Zea mays mbd106 (Methyl binding domain106)

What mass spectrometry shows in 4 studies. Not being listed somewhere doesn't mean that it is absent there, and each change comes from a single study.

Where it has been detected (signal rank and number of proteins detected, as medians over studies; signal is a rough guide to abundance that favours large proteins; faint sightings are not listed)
- leaf (Zea mays with Bipolaris maydis)  #320 of 680 (1 study)
- root  #2700 of 5200 (1 study)

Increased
- water stress vs well-watered — leaves of drought-sensitive popcorn inbred line L61 (Zea mays var. everta) — 2.3x (n=3)

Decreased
- PEG osmotic stress vs control in sensitive line — leaves of popcorn maize seedlings of the osmotic-sensitive inbred line 1877-3 — 2.1x (n=3)